## Insulin-stimulated phosphoproteome of mouse 3T3-L1 adipocytes after antimycin A [1-339 of 1017]

Differentiated mouse 3T3-L1 adipocytes were treated for 2 hours with antimycin A, an inhibitor of mitochondrial complex III that raises mitochondrial oxidant production and causes insulin resistance. The cells were then stimulated with 100 nM insulin for 10 minutes. Their phosphoproteome was compared with that of insulin-stimulated control adipocytes.

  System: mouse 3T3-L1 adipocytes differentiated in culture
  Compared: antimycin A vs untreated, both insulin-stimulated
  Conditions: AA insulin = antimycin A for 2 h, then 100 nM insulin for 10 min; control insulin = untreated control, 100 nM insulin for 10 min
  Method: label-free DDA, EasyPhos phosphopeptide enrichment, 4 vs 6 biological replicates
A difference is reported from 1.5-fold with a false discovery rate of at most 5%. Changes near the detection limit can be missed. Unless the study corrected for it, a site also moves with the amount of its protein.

Of 16786 phosphorylation sites tested, 458 were higher and 559 lower in “AA insulin” than in “control insulin”.

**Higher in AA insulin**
gene name	site	accession	protein	fold	same direction in
Pgrmc1	T74	O55022	Membrane-associated progesterone receptor component 1	67x	4/4
Tmem106b	S4	Q80X71	Transmembrane protein 106B	30x	4/4
Fundc2	S5	Q9D6K8	FUN14 domain-containing protein 2	28x	4/4
Slc9a6	T667	A1L3P4	Sodium/hydrogen exchanger 6	25x	2/2
Osbpl9	S329	A2A8Z1	Oxysterol-binding protein-related protein 9	23x	4/4
Yap1	S367	P46938	Transcriptional coactivator YAP1	23x	4/4
Vps26b	S304	Q8C0E2	Vacuolar protein sorting-associated protein 26B	22x	4/4
Arhgap35	S770	Q91YM2	Rho GTPase-activating protein 35	21x	3/3
Eef2k	S448	O08796	Eukaryotic elongation factor 2 kinase	20x	4/4
Eps15l1	S375	Q60902	Epidermal growth factor receptor substrate 15-like 1	20x	3/3
Lipe	T511	P54310	Hormone-sensitive lipase	20x	4/4
Golga2	S123	Q921M4	Golgin subfamily A member 2	19x	3/3
Sec16a	S583	E9QAT4	Protein transport protein Sec16A	19x	2/2
Nup214	S1365	Q80U93	Nuclear pore complex protein Nup214	18x	4/4
Pgrmc2	S98	Q80UU9	Membrane-associated progesterone receptor component 2	17x	4/4
Osbpl9	S326	A2A8Z1	Oxysterol-binding protein-related protein 9	17x	4/4
Vps13c	S736	Q8BX70	Intermembrane lipid transfer protein VPS13C	16x	4/4
Gpat3	S68	Q8C0N2	Glycerol-3-phosphate acyltransferase 3	16x	4/4
Tbc1d5	S546	Q80XQ2	TBC1 domain family member 5	16x	4/4
Ppp1r7	S45 and/or S48	Q3UM45	Protein phosphatase 1 regulatory subunit 7	16x	4/4
Mtor	S1261	Q9JLN9	Serine/threonine-protein kinase mTOR	15x	4/4
Wipf2	T269	Q6PEV3	WAS/WASL-interacting protein family member 2	15x	2/2
Stim1	T517	P70302	Stromal interaction molecule 1	13x	4/4
Golga1	S751	Q9CW79	Golgin subfamily A member 1	13x	4/4
Ahnak	S4238	E9Q616	AHNAK nucleoprotein	13x	4/4
Golga3	S979	P55937	Golgin subfamily A member 3	11x	4/4
Stim1	S257	P70302	Stromal interaction molecule 1	11x	4/4
Arhgap35	S773	Q91YM2	Rho GTPase-activating protein 35	11x	4/4
Tex264	S238	E9Q137	Testis-expressed protein 264 homolog	10x	4/4
Arhgap35	T771	Q91YM2	Rho GTPase-activating protein 35	9.9x	2/2
Acbd5	S233	Q5XG73	Acyl-CoA-binding domain-containing protein 5	9.7x	4/4
Epb41l1	S510	Q9Z2H5	Band 4.1-like protein 1	9.6x	4/4
Arfip1	S39	G5E8V9	Arfaptin-1	9.6x	4/4
Acaca	T1195	Q5SWU9	Acetyl-CoA carboxylase 1	9.5x	4/4
Gps1	S463	Q99LD4	COP9 signalosome complex subunit 1	9.4x	4/4
Crtc2	S612	Q3U182	CREB-regulated transcription coactivator 2	9.2x	4/4
Dennd4c	S987	A6H8H2	DENN domain-containing protein 4C	9x	4/4
Map4	S901	P27546	Microtubule-associated protein 4	9x	4/4
Slc4a7	S250	Q8BTY2	Sodium bicarbonate cotransporter 3	8.8x	4/4
Sh3pxd2a	S419	O89032	SH3 and PX domain-containing protein 2A	8.5x	4/4
Coro7	S459	Q9D2V7	Coronin-7	8.4x	4/4
Eps15l1	S671	Q60902	Epidermal growth factor receptor substrate 15-like 1	8.4x	4/4
Aak1	T651	Q3UHJ0	AP2-associated protein kinase 1	8.3x	4/4
Tom1	S405	O88746	Target of Myb1 membrane trafficking protein	7.9x	4/4
Acacb	S182	E9Q4Z2	Acetyl-CoA carboxylase 2	7.8x	4/4
Numa1	S1835	E9Q7G0	Nuclear mitotic apparatus protein 1	7.7x	4/4
Acacb	S1332	E9Q4Z2	Acetyl-CoA carboxylase 2	7.7x	4/4
Borcs7	S45	Q9CRC6	BLOC-1-related complex subunit 7	7.6x	3/3
Prkag2	T142	Q91WG5	5'-AMP-activated protein kinase subunit gamma-2	7.5x	2/2
Acaca	S1215	Q5SWU9	Acetyl-CoA carboxylase 1	7.5x	4/4
Iftap	S235	Q9CQI4	Intraflagellar transport-associated protein	7.5x	4/4
Slc9a6	S658	A1L3P4	Sodium/hydrogen exchanger 6	7.3x	4/4
Ahnak	S5228	E9Q616	AHNAK nucleoprotein	7.1x	4/4
Bltp3a	S753	B2KF50	Bridge-like lipid transfer protein family member 3A	7.1x	4/4
Tcea1	S135	P10711	Transcription elongation factor A protein 1	7.1x	4/4
Ahnak	S1087	E9Q616	AHNAK nucleoprotein	7.1x	4/4
Map1a	S1898	Q9QYR6	Microtubule-associated protein 1A	6.8x	2/2
Gps1	S465	Q99LD4	COP9 signalosome complex subunit 1	6.7x	2/2
Snx2	S119	Q9CWK8	Sorting nexin-2	6.7x	4/4
Sh3glb2	S10	Q8R3V5	Endophilin-B2	6.6x	4/4
Miga2	S116	Q8BK03	Mitoguardin 2	6.6x	3/3
Gak	S16	Q99KY4	Cyclin-G-associated kinase	6.4x	4/4
Dmxl2	S1152	Q8BPN8	DmX-like protein 2	6.4x	4/4
Slc4a4	T254	O88343	Electrogenic sodium bicarbonate cotransporter 1	6.3x	4/4
Son	S1979	Q9QX47	Protein SON	6.3x	2/2
Tmem11	S16	Q8BK08	Transmembrane protein 11, mitochondrial	6.3x	4/4
Tnrc6b	T611	Q8BKI2	Trinucleotide repeat-containing gene 6B protein	6.2x	2/2
Trak1	S202	Q6PD31	Trafficking kinesin-binding protein 1	6.2x	4/4
Acacb	S185	E9Q4Z2	Acetyl-CoA carboxylase 2	6.1x	4/4
Larp4b	S41	Q6A0A2	La-related protein 4B	6.1x	4/4
Trps1	Y1080	Q925H1	Zinc finger transcription factor Trps1	5.8x	3/3
Tax1bp1	T131	Q3UKC1	Tax1-binding protein 1 homolog	5.8x	2/2
Irs2	Y671	P81122	Insulin receptor substrate 2	5.7x	4/4
Synm	S1371	Q70IV5	Synemin	5.5x	2/2
Wdr24	S496	Q8CFJ9	GATOR2 complex protein WDR24	5.4x	4/4
Vim	S29	P20152	Vimentin	5.3x	4/4
Prrc2a	Y1092	Q7TSC1	Protein PRRC2A	5.2x	4/4
Akap1	S103	O08715	A-kinase anchor protein 1, mitochondrial	5.2x	4/4
Tcea1	S96	P10711	Transcription elongation factor A protein 1	5.1x	4/4
Eps15	S798	P42567	Epidermal growth factor receptor substrate 15	5x	4/4
Slc15a4	S292	Q91W98	Solute carrier family 15 member 4	5x	4/4
Ark2n	S67	Q8BH50	Protein ARK2N	5x	4/4
Ahnak	S4648	E9Q616	AHNAK nucleoprotein	4.9x	4/4
Raver1	S631	Q9CW46	Ribonucleoprotein PTB-binding 1	4.9x	2/2
Tbc1d22b	S141	Q80VE5	TBC1 domain family, member 22B	4.9x	4/4
Fkbp15	S1017	Q6P9Q6	FK506-binding protein 15	4.8x	4/4
Stx16	S41	Q8BVI5	Syntaxin-16	4.8x	4/4
Epb41l2	S630	O70318	Band 4.1-like protein 2	4.8x	4/4
Irs1	S318	P35569	Insulin receptor substrate 1	4.8x	4/4
Eepd1	S19	Q3TGW2	Endonuclease/exonuclease/phosphatase family domain-containing protein 1	4.7x	4/4
Itsn1	S623	Q9Z0R4	Intersectin-1	4.7x	4/4
Birc6	S4872	O88738	Dual E2 ubiquitin-conjugating enzyme/E3 ubiquitin-protein ligase BIRC6	4.7x	3/3
Tab3	S102	Q571K4	TGF-beta-activated kinase 1 and MAP3K7-binding protein 3	4.6x	2/2
Eepd1	S16	Q3TGW2	Endonuclease/exonuclease/phosphatase family domain-containing protein 1	4.6x	4/4
Ehbp1l1	S1383	Q99MS7	EH domain-binding protein 1-like protein 1	4.6x	4/4
Trip11	S659	E9Q512	Thyroid hormone receptor interactor 11	4.6x	4/4
Stim1	S519	P70302	Stromal interaction molecule 1	4.6x	4/4
Mtfr1l	S38	Q9CWE0	Mitochondrial fission regulator 1-like	4.5x	4/4
Ahnak	S1573	E9Q616	AHNAK nucleoprotein	4.4x	3/3
Trappc8	S275	A0A286YCX6	Trafficking protein particle complex 8	4.4x	2/2
Tmf1	S329	B9EKI3	TATA element modulatory factor	4.3x	4/4
Tns1	Y753	E9Q0S6	Tensin-1	4.2x	3/3
Carmil1	S1295	Q6EDY6	F-actin-uncapping protein LRRC16A	4.1x	4/4
Slc25a4	S42	P48962	ADP/ATP translocase 1	4.1x	4/4
Bad	S170	Q61337	Bcl2-associated agonist of cell death	4.1x	4/4
Anxa2	S26	P07356	Annexin A2	4x	2/2
Carmil1	S1294	Q6EDY6	F-actin-uncapping protein LRRC16A	4x	4/4
Stim2	S626	P83093	Stromal interaction molecule 2	4x	4/4
Arpp19	S104	P56212	cAMP-regulated phosphoprotein 19	3.9x	4/4
Srrm1	S791	Q52KI8	Serine/arginine repetitive matrix protein 1	3.9x	4/4
Rmdn3	S10	Q3UJU9	Regulator of microtubule dynamics protein 3	3.9x	4/4
Pdlim1	T135	O70400	PDZ and LIM domain protein 1	3.9x	3/3
Eef2	T57 and/or T59	P58252	Elongation factor 2	3.9x	4/4
Lnpk	S411	Q7TQ95	Endoplasmic reticulum junction formation protein lunapark	3.8x	4/4
Bltp3b	S952	A2RSJ4	Bridge-like lipid transfer protein family member 3B	3.8x	4/4
Gps1	T459	Q99LD4	COP9 signalosome complex subunit 1	3.8x	4/4
Pnpla2	S430	Q8BJ56	Patatin-like phospholipase domain-containing protein 2	3.7x	4/4
Acaca	S79	Q5SWU9	Acetyl-CoA carboxylase 1	3.7x	4/4
Ahnak	S2948	E9Q616	AHNAK nucleoprotein	3.7x	4/4
Rnf169	S279	E9Q7F2	E3 ubiquitin-protein ligase RNF169	3.7x	4/4
Tab3	S103	Q571K4	TGF-beta-activated kinase 1 and MAP3K7-binding protein 3	3.7x	2/2
Ahnak	S2566	E9Q616	AHNAK nucleoprotein	3.7x	4/4
FAM120A	S415	Q6A0A9	Constitutive coactivator of PPAR-gamma-like protein 1	3.6x	4/4
Pgam1	T96	Q9DBJ1	Phosphoglycerate mutase 1	3.6x	2/2
Irs2	Y734	P81122	Insulin receptor substrate 2	3.6x	3/3
Map4k4	S846	P97820	Mitogen-activated protein kinase kinase kinase kinase 4	3.5x	3/3
Golgb1	S650	E9PVZ8	Golgin B1	3.5x	4/4
Cdkn2aip	S319	Q8BI72	CDKN2A-interacting protein	3.5x	4/4
Trappc8	S273	A0A286YCX6	Trafficking protein particle complex 8	3.5x	4/4
Ahnak	S283	E9Q616	AHNAK nucleoprotein	3.5x	4/4
Tcea1	S97	P10711	Transcription elongation factor A protein 1	3.5x	4/4
Vapa	S166	Q9WV55	Vesicle-associated membrane protein-associated protein A	3.5x	4/4
Evi5	S689	P97366	Ecotropic viral integration site 5 protein	3.5x	4/4
Golga3	S279	P55937	Golgin subfamily A member 3	3.4x	4/4
Kif1c	Y671	O35071	Kinesin-like protein KIF1C	3.4x	2/2
Map4	S871	P27546	Microtubule-associated protein 4	3.4x	4/4
Mios	T768	Q8VE19	GATOR2 complex protein MIOS	3.4x	2/2
Slc9a1	S603	Q61165	Sodium/hydrogen exchanger 1	3.4x	4/4
Rmdn2	S51	Q8BSE0	Regulator of microtubule dynamics protein 2	3.3x	4/4
Tns1	S930	E9Q0S6	Tensin-1	3.3x	4/4
Tbc1d5	S565 and/or S568	Q80XQ2	TBC1 domain family member 5	3.3x	4/4
Ahnak	S5303	E9Q616	AHNAK nucleoprotein	3.2x	4/4
Cep170b	S1349	Q80U49	Centrosomal protein of 170 kDa protein B	3.2x	4/4
Ahnak	S5049	E9Q616	AHNAK nucleoprotein	3.2x	3/3
MGI:2140680	S172	Q80WR5	UPF0688 protein C1orf174 homolog	3.2x	2/2
Atf7	T51	Q8R0S1	Cyclic AMP-dependent transcription factor ATF-7	3.2x	4/4
Atf7	T53	Q8R0S1	Cyclic AMP-dependent transcription factor ATF-7	3.2x	4/4
Hnrnpa2b1	S324	O88569	Heterogeneous nuclear ribonucleoproteins A2/B1	3.2x	4/4
Trak1	S199	Q6PD31	Trafficking kinesin-binding protein 1	3.2x	4/4
Serbp1	S243	Q9CY58	SERPINE1 mRNA-binding protein 1	3.1x	3/3
Trappc10	S710	Q3TLI0	Trafficking protein particle complex subunit 10	3.1x	2/2
Scaper	T1076	F8VQ70	S phase cyclin A-associated protein in the ER	3.1x	3/3
Cdv3	S8	Q4VAA2	Protein CDV3	3.1x	3/3
Wdr44	S576	Q6NVE8	WD repeat-containing protein 44	3x	3/3
Fip1l1	S483	Q9D824	Pre-mRNA 3'-end-processing factor FIP1	3x	4/4
Syap1	S245	Q9D5V6	Synapse-associated protein 1	3x	4/4
Ppp1r12a	S909	Q9DBR7	Protein phosphatase 1 regulatory subunit 12A	3x	4/4
Pom121	S355	Q8K3Z9	Nuclear envelope pore membrane protein POM 121	3x	4/4
Hnrnpm	S480	Q9D0E1	Heterogeneous nuclear ribonucleoprotein M	3x	4/4
Tnks1bp1	S1212	P58871	182 kDa tankyrase-1-binding protein	2.9x	4/4
Brd9	S45	Q3UQU0	Bromodomain-containing protein 9	2.9x	4/4
Eppk1	S2705	Q8R0W0	Epiplakin	2.9x	4/4
Esyt2	S660	Q3TZZ7	Extended synaptotagmin-2	2.9x	4/4
Bcar3	S365	Q9QZK2	Breast cancer anti-estrogen resistance protein 3 homolog	2.9x	4/4
Mideas	S1083	E9Q2I4	Mitotic deacetylase associated SANT domain protein	2.9x	3/3
Sh3pxd2a	S993	O89032	SH3 and PX domain-containing protein 2A	2.9x	4/4
Eef2k	S476	O08796	Eukaryotic elongation factor 2 kinase	2.8x	4/4
Tnks1bp1	S927	P58871	182 kDa tankyrase-1-binding protein	2.8x	4/4
Bcl10	S138	Q9Z0H7	B-cell lymphoma/leukemia 10	2.8x	4/4
Bcl9l	S984	Q67FY2	B-cell CLL/lymphoma 9-like protein	2.8x	4/4

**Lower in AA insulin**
symbol	residue	protein id	description	fold	same direction in
Abcf1	S225	Q6P542	ATP-binding cassette sub-family F member 1	26x	2/2
Peak1	S836	Q69Z38	Inactive tyrosine-protein kinase PEAK1	14x	3/3
Polr2a	T1854	P08775	DNA-directed RNA polymerase II subunit RPB1	11x	3/3
Peg10	S7	Q7TN75	Retrotransposon-derived protein PEG10	10x	2/2
Mical3	S1456	Q8CJ19	[F-actin]-monooxygenase MICAL3	9.3x	4/4
Trim28	S596	Q62318	Transcription intermediary factor 1-beta	8.1x	3/3
Znf503	S234	Q7TMA2	Zinc finger protein 503	7.6x	2/2
Ifnar2	S432	O35664	Interferon alpha/beta receptor 2	5.9x	4/4
Larp1	T759	Q6ZQ58	La-related protein 1	5.7x	4/4
Grb10	T90	Q60760	Growth factor receptor-bound protein 10	5.7x	2/2
Mcrip1	T23	Q3UGS4	Mapk-regulated corepressor-interacting protein 1	5.4x	3/3
Tsc1	S332	Q9EP53	Hamartin	5.1x	3/3
Safb	T28	D3YXK2	Scaffold attachment factor B1	5x	4/4
Cdc42bpa	S1651	Q3UU96	Serine/threonine-protein kinase MRCK alpha	4.8x	4/4
Arhgef18	S1384	Q6P9R4	Rho guanine nucleotide exchange factor 18	4.8x	4/4
Dgcr8	S275	Q9EQM6	Microprocessor complex subunit DGCR8	4.8x	2/2
Gga3	S559	Q8BMI3	ADP-ribosylation factor-binding protein GGA3	4.7x	4/4
Rnf7	S15	Q9WTZ1	RING-box protein 2	4.5x	2/2
Dis3	T947	Q9CSH3	Exosome complex exonuclease RRP44	4.5x	4/4
Asxl2	T642	Q8BZ32	Putative Polycomb group protein ASXL2	4.4x	2/2
Grb10	S103	Q60760	Growth factor receptor-bound protein 10	4.3x	2/2
Lmo7	S982	E9PYF4	LIM domain only 7	4.3x	3/3
Polr2a	T1915	P08775	DNA-directed RNA polymerase II subunit RPB1	4.3x	2/2
Dennd1a	S538	Q8K382	DENN domain-containing protein 1A	4.2x	4/4
Deptor	S267	Q570Y9	DEP domain-containing mTOR-interacting protein	4.2x	2/2
Ppp6r2	S760	Q8R3Q2	Serine/threonine-protein phosphatase 6 regulatory subunit 2	4.1x	4/4
Ppp2r5b	S20	Q6PD28	Serine/threonine-protein phosphatase 2A 56 kDa regulatory subunit beta isoform	4.1x	4/4
Irs2	S515	P81122	Insulin receptor substrate 2	4x	3/3
Ppp2r5b	S16	Q6PD28	Serine/threonine-protein phosphatase 2A 56 kDa regulatory subunit beta isoform	4x	4/4
Osbpl5	T64	Q9ER64	Oxysterol-binding protein-related protein 5	4x	2/2
Irf2bp2	S300	E9Q1P8	Interferon regulatory factor 2-binding protein 2	3.8x	3/3
Acsl1	T280	P41216	Long-chain-fatty-acid--CoA ligase 1	3.8x	4/4
Numb	S238	Q9QZS3	Protein numb homolog	3.7x	2/2
Eef2k	T71	O08796	Eukaryotic elongation factor 2 kinase	3.6x	4/4
Diaph2	S69	O70566	Protein diaphanous homolog 2	3.6x	3/3
Larp1	T765	Q6ZQ58	La-related protein 1	3.5x	4/4
C2cd5	S661	Q7TPS5	C2 domain-containing protein 5	3.5x	3/3
Larp1	T762	Q6ZQ58	La-related protein 1	3.4x	4/4
Sipa1l1	S211	Q8C0T5	Signal-induced proliferation-associated 1-like protein 1	3.4x	4/4
Nelfa	S233	Q8BG30	Negative elongation factor A	3.4x	4/4
Gatad2a	S545	Q8CHY6	Transcriptional repressor p66 alpha	3.4x	2/2
Hp1bp3	S6	Q3TEA8	Heterochromatin protein 1-binding protein 3	3.4x	3/3
Heatr3	T31	Q8BQM4	HEAT repeat-containing protein 3	3.3x	2/2
Gapdh	T182	P16858	Glyceraldehyde-3-phosphate dehydrogenase	3.3x	4/4
Stx6	S2	Q9JKK1	Syntaxin-6	3.3x	4/4
Otud7b	S680	B2RUR8	OTU domain-containing protein 7B	3.3x	2/2
Ranbp2	S2127	Q9ERU9	E3 SUMO-protein ligase RanBP2	3.3x	3/3
Numa1	S269	E9Q7G0	Nuclear mitotic apparatus protein 1	3.2x	4/4
Acaca	S5	Q5SWU9	Acetyl-CoA carboxylase 1	3.2x	4/4
Fhod1	T499	Q6P9Q4	FH1/FH2 domain-containing protein 1	3.2x	4/4
Bcl9	S906	Q9D219	B-cell CLL/lymphoma 9 protein	3.2x	4/4
Eef2k	S469	O08796	Eukaryotic elongation factor 2 kinase	3.1x	4/4
Tbc1d4	S764	Q8BYJ6	TBC1 domain family member 4	3.1x	4/4
Frs2	S161	Q8C180	Fibroblast growth factor receptor substrate 2	3x	3/3
Rnf7	S14	Q9WTZ1	RING-box protein 2	3x	4/4
Usp10	S368	P52479	Ubiquitin carboxyl-terminal hydrolase 10	3x	3/3
Tjp1	S275	P39447	Tight junction protein 1	3x	4/4
Eef2k	S70	O08796	Eukaryotic elongation factor 2 kinase	3x	4/4
Tbc1d5	S563	Q80XQ2	TBC1 domain family member 5	2.9x	4/4
Tbc1d4	S607	Q8BYJ6	TBC1 domain family member 4	2.9x	2/2
Map1a	S2212	Q9QYR6	Microtubule-associated protein 1A	2.9x	4/4
Sos1	T1208	Q62245	Son of sevenless homolog 1	2.9x	4/4
Plekhm1	S433	Q7TSI1	Pleckstrin homology domain-containing family M member 1	2.8x	4/4
Tpx2	S486	A2APB8	Targeting protein for Xklp2	2.8x	4/4
Rab35	Y5	Q6PHN9	Ras-related protein Rab-35	2.8x	2/2
Pcbp1	S231	P60335	Poly(rC)-binding protein 1	2.8x	3/3
Cfl2	S3	P45591	Cofilin-2	2.8x	4/4
Sos1	S1213	Q62245	Son of sevenless homolog 1	2.8x	4/4
Etv3	S159	Q8R4Z4	ETS translocation variant 3	2.8x	4/4
Osbpl5	S67	Q9ER64	Oxysterol-binding protein-related protein 5	2.8x	4/4
Tns2	S1000	Q8CGB6	Tensin-2	2.7x	3/3
Reps1	S539	O54916	RalBP1-associated Eps domain-containing protein 1	2.7x	4/4
Tlnrd1	T10	Q9ERE8	Talin rod domain-containing protein 1	2.7x	3/3
Mapk1	T179	P63085	Mitogen-activated protein kinase 1	2.7x	2/2
Med1	T1442	Q925J9	Mediator of RNA polymerase II transcription subunit 1	2.7x	3/3
Map1a	S2209	Q9QYR6	Microtubule-associated protein 1A	2.7x	4/4
Tbc1d4	S598	Q8BYJ6	TBC1 domain family member 4	2.7x	4/4
Fchsd2	S681	Q3USJ8	F-BAR and double SH3 domains protein 2	2.7x	4/4
Apbb2	T339	Q9DBR4	Amyloid beta precursor protein binding family B member 2	2.7x	2/2
Rragc	T10	Q99K70	Ras-related GTP-binding protein C	2.7x	4/4
Dclk1	T34	Q9JLM8	Serine/threonine-protein kinase DCLK1	2.7x	3/3
Ablim1	Y483	Q8K4G5	Actin-binding LIM protein 1	2.7x	3/3
Fto	S243	Q8BGW1	Alpha-ketoglutarate-dependent dioxygenase FTO	2.6x	3/3
Abl2	S936	Q4JIM5	Tyrosine-protein kinase ABL2	2.6x	4/4
Itgb1bp1	S11	O35671	Integrin beta-1-binding protein 1	2.6x	3/3
Map3k1	S150 and/or S155	P53349	Mitogen-activated protein kinase kinase kinase 1	2.6x	3/3
Ablim1	S479	Q8K4G5	Actin-binding LIM protein 1	2.6x	2/2
Zfyve16	S927	Q80U44	Zinc finger FYVE domain-containing protein 16	2.5x	4/4
Srrm2	S1355	Q8BTI8	Serine/arginine repetitive matrix protein 2	2.5x	2/2
Tlnrd1	S15	Q9ERE8	Talin rod domain-containing protein 1	2.5x	4/4
Sorbs1	S250	Q62417	Sorbin and SH3 domain-containing protein 1	2.5x	4/4
Prag1	S722	Q571I4	Inactive tyrosine-protein kinase PRAG1	2.5x	4/4
Dstn	S3	Q9R0P5	Destrin	2.5x	4/4
Epb41l3	S599	Q9WV92	Band 4.1-like protein 3	2.5x	4/4
Cdc23	T596	Q8BGZ4	Cell division cycle protein 23 homolog	2.4x	3/3
Mtmr14	S528	Q8VEL2	Phosphatidylinositol-3,5-bisphosphate 3-phosphatase MTMR14	2.4x	3/3
Znf106	T1328	O88466	Zinc finger protein 106	2.4x	4/4
Epb41l3	S601	Q9WV92	Band 4.1-like protein 3	2.4x	4/4
Ppp2r5a	S38	Q6PD03	Serine/threonine-protein phosphatase 2A 56 kDa regulatory subunit alpha isoform	2.4x	4/4
Arhgap42	S778	B2RQE8	Rho GTPase-activating protein 42	2.4x	4/4
Wiz	S1347	O88286	Protein Wiz	2.4x	4/4
Znf106	T1331	O88466	Zinc finger protein 106	2.4x	3/3
Hnrnpm	S617	Q9D0E1	Heterogeneous nuclear ribonucleoprotein M	2.4x	4/4
Fam83h	S970	Q148V8	Protein FAM83H	2.3x	3/3
Ulk1	S543	O70405	Serine/threonine-protein kinase ULK1	2.3x	4/4
Pa2g4	T11	P50580	Proliferation-associated protein 2G4	2.3x	3/3
Tbc1d2b	T470	Q3U0J8	TBC1 domain family member 2B	2.3x	2/2
Srcap	T588	A0A087WQ44	Snf2-related CREBBP activator protein	2.3x	4/4
Frs2	S327	Q8C180	Fibroblast growth factor receptor substrate 2	2.3x	4/4
Hnrnpm	S452	Q9D0E1	Heterogeneous nuclear ribonucleoprotein M	2.3x	4/4
Kif13b	S1512	A0A286YCV9	Kinesin family member 13B	2.3x	4/4
Ehbp1	T673	Q69ZW3	EH domain-binding protein 1	2.3x	3/3
Arfgap2	S431	Q99K28	ADP-ribosylation factor GTPase-activating protein 2	2.3x	4/4
Apbb2	S227	Q9DBR4	Amyloid beta precursor protein binding family B member 2	2.3x	3/3
Samd4b	S587	Q80XS6	Protein Smaug homolog 2	2.3x	2/2
Dync1li1	S516	Q8R1Q8	Cytoplasmic dynein 1 light intermediate chain 1	2.3x	4/4
Irs2	T1140	P81122	Insulin receptor substrate 2	2.3x	4/4
Tjp2	S988	Q9Z0U1	Tight junction protein 2	2.3x	2/2
Pcf11	S645	G3X9Z4	Pre-mRNA cleavage complex 2 protein Pcf11	2.3x	4/4
Mef2a	T480	Q60929	Myocyte-specific enhancer factor 2A	2.3x	4/4
Mon1a	S79	Q6PDG8	Vacuolar fusion protein MON1 homolog A	2.3x	4/4
Map3k3	S337	Q61084	Mitogen-activated protein kinase kinase kinase 3	2.3x	4/4
Gga2	S414	Q6P5E6	ADP-ribosylation factor-binding protein GGA2	2.3x	4/4
Znf638	S381	Q61464	Zinc finger protein 638	2.3x	4/4
Dmtn	S28	Q9WV69	Dematin	2.2x	3/3
Pi4k2a	S51	Q2TBE6	Phosphatidylinositol 4-kinase type 2-alpha	2.2x	4/4
Mknk2	S220	Q8CDB0	MAP kinase-interacting serine/threonine-protein kinase 2	2.2x	4/4
Plekhg3	S1136	Q4VAC9	Pleckstrin homology domain-containing family G member 3	2.2x	4/4
Dmxl1	S922	Q6PNC0	DmX-like protein 1	2.2x	4/4
Dnaja2	S394	Q9QYJ0	DnaJ homolog subfamily A member 2	2.2x	4/4
Samd4b	T599	Q80XS6	Protein Smaug homolog 2	2.2x	3/3
Ptk2	S850	P34152	Focal adhesion kinase 1	2.2x	4/4
Lin9	S65	Q8C735	Protein lin-9 homolog	2.2x	4/4
Raver1	S499	Q9CW46	Ribonucleoprotein PTB-binding 1	2.2x	2/2
Sik2	S545	Q8CFH6	Serine/threonine-protein kinase SIK2	2.2x	4/4
Irs2	T311	P81122	Insulin receptor substrate 2	2.2x	4/4
Nup35	S25	Q8R4R6	Nucleoporin NUP35	2.2x	4/4
Hps5	T664	P59438	BLOC-2 complex member HPS5	2.2x	4/4
Gigyf2	S30	Q6Y7W8	GRB10-interacting GYF protein 2	2.2x	4/4
Raver1	T494	Q9CW46	Ribonucleoprotein PTB-binding 1	2.2x	4/4
Parp9	S42	Q8CAS9	Protein mono-ADP-ribosyltransferase PARP9	2.2x	4/4
Irs2	S315	P81122	Insulin receptor substrate 2	2.2x	4/4
Sos1	S1215	Q62245	Son of sevenless homolog 1	2.2x	2/2
Helz	S1668	Q6DFV5	Probable helicase with zinc finger domain	2.2x	4/4
Pi4k2a	S9	Q2TBE6	Phosphatidylinositol 4-kinase type 2-alpha	2.2x	4/4
Gigyf2	S26	Q6Y7W8	GRB10-interacting GYF protein 2	2.2x	4/4
Clcc1	S429 and/or S433	Q99LI2	Chloride channel CLIC-like protein 1	2.2x	4/4
Dcp1a	S335	Q91YD3	mRNA-decapping enzyme 1A	2.2x	4/4
Mast2	S149	Q60592	Microtubule-associated serine/threonine-protein kinase 2	2.2x	4/4
Crtc2	T502	Q3U182	CREB-regulated transcription coactivator 2	2.2x	3/3
Tns1	S1118	E9Q0S6	Tensin-1	2.2x	4/4
Rhbdf2	S295	Q80WQ6	Inactive rhomboid protein 2	2.2x	4/4
Rhbdf2	S298	Q80WQ6	Inactive rhomboid protein 2	2.2x	4/4
Rgl3	S577	Q3UYI5	Ral guanine nucleotide dissociation stimulator-like 3	2.2x	4/4
Senp7	S47	Q8BUH8	Sentrin-specific protease 7	2.1x	4/4
Bcar1	S143	Q61140	Breast cancer anti-estrogen resistance protein 1	2.1x	2/2
Pnpla6	S356	Q3TRM4	Patatin-like phospholipase domain-containing protein 6	2.1x	2/2
Rilpl1	S13	Q9JJC6	RILP-like protein 1	2.1x	4/4
Ccdc9b	S138	A3KGF9	Coiled-coil domain-containing protein 9B	2.1x	3/3
Dnaja2	Y391	Q9QYJ0	DnaJ homolog subfamily A member 2	2.1x	4/4
Sorbs1	S1201	Q62417	Sorbin and SH3 domain-containing protein 1	2.1x	4/4
Lnpk	S194	Q7TQ95	Endoplasmic reticulum junction formation protein lunapark	2.1x	4/4
Larp1	S743	Q6ZQ58	La-related protein 1	2.1x	4/4
Kdm2a	S721	P59997	Lysine-specific demethylase 2A	2.1x	4/4
Arhgap29	S554	Q8CGF1	Rho GTPase-activating protein 29	2.1x	4/4
Irs2	T517	P81122	Insulin receptor substrate 2	2.1x	4/4
Specc1l	S390	Q2KN98	Cytospin-A	2.1x	3/3
Raf1	S642	Q99N57	RAF proto-oncogene serine/threonine-protein kinase	2.1x	4/4
Gatad2b	S335	Q8VHR5	Transcriptional repressor p66-beta	2.1x	4/4

Lower sites include Grb10 T90 and S103, Larp1 T759, Deptor S267 and Tsc1 S332, all of which are on proteins of the mTORC1 pathway. Much of the difference resembles a weaker acute insulin response in the treated cells.